**Albumin (Alb) in Mesocricetus auratus**

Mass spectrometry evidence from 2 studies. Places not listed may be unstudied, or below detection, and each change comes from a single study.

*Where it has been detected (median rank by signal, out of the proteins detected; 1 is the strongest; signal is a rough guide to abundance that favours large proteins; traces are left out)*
- BHK-21 cells  no. 4200 of 7000 (1 study)

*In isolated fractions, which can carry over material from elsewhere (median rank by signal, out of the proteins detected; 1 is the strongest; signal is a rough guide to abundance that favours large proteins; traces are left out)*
- blood plasma, high density lipoprotein  no. 2 of 71 (1 study)

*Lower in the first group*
- 4 °C cold exposure vs 37 °C [hamster BHK-21 fibroblast cells]: 1.7x (n=4)